# IMMT (MICOS complex subunit MIC60), Felis catus

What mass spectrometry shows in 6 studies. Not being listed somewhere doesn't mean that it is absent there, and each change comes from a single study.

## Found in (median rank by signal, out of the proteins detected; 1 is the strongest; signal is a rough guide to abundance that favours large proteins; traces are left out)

• renal cortex | rank 65 of 2600 (1 study)
• renal medulla | rank 110 of 2400 (1 study)
• oocytes | rank 150 of 3200 (1 study)
• heart | rank 86 of 530 (1 study)
• brain | rank 150 of 1300 (1 study)
• skeletal muscle | rank 720 of 2100 (1 study)
• blood serum | rank 1100 of 1600 (1 study)